COL4A3 (Collagen alpha-3(IV) chain) in Bos taurus [Q28084]

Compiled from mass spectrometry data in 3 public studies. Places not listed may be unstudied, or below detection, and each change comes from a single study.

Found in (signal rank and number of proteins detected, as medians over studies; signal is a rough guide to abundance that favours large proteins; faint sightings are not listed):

testis  rank 930 of 4400 (1 study)
anterior pituitary  rank 2600 of 3800 (1 study)

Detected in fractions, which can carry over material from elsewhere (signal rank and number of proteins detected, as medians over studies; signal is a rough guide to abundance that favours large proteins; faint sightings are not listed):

ovarian cortex, decellularized extracellular matrix  rank 46 of 1900 (1 study)
ovarian medulla, decellularized extracellular matrix  rank 130 of 2200 (1 study)
oviduct, decellularized extracellular matrix  rank 400 of 2500 (1 study)

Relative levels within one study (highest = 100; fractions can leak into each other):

ovarian cortex decellularized extracellular matrix 100, ovarian medulla decellularized extracellular matrix 44, oviduct decellularized extracellular matrix 8

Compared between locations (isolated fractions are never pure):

ovarian cortex vs ovarian medulla, in Bos taurus decellularized extracellular matrix: 2.3-fold higher (n=10)